**TCDM_05985, Nucleoporin, Trypanosoma cruzi [V5BHP4]**

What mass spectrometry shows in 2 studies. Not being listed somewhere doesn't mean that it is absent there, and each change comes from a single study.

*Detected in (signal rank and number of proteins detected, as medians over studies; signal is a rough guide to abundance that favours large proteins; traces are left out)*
  cultured cells (Trypanosoma cruzi with Rattus norvegicus): no. 660 of 3100 (1 study)
  cultured cells: no. 1100 of 3400 (2 studies)

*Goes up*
  metacyclic trypomastigotes vs epimastigotes [Trypanosoma cruzi Sylvio X10 metacyclic trypomastigotes purified from culture vs Trypanosoma cruzi Sylvio X10 epimastigotes from axenic culture]: 1.6× (n=4)
  amastigotes vs epimastigotes [Trypanosoma cruzi Sylvio X10 amastigotes purified from infected H9-C2 cardiomyocyte cultures vs Trypanosoma cruzi Sylvio X10 epimastigotes from axenic culture]: 1.8× (n=4)